# rbcL (Ribulose bisphosphate carboxylase large chain) in Oryza sativa [P0C512]

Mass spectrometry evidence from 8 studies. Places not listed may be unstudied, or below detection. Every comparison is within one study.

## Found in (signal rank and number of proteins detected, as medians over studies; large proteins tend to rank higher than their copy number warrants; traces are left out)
* shoot — no. 1 of 4300 (1 study)
* shoot (Oryza sativa with Rhizoctonia solani) — no. 1 of 4300 (1 study)
* seedling — no. 1 of 4200 (1 study)
* leaf — no. 2 of 6200 (5 studies, 1 to 5)
* leaf (Oryza sativa with Schizotetranychus oryzae) — no. 1 of 510 (1 study)
* seed — no. 1200 of 6000 (1 study)

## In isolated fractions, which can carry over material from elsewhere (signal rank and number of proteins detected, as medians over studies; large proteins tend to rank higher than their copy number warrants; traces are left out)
* shoot, extracellular vesicles — no. 3 of 3900 (1 study)
* shoot, extracellular vesicles (Oryza sativa with Rhizoctonia solani) — no. 6 of 3300 (1 study)
* chloroplasts, membranes — no. 19 of 440 (1 study)

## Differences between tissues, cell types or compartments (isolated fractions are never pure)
* seed vs leaf, in Oryza sativa: 44× lower (n=3)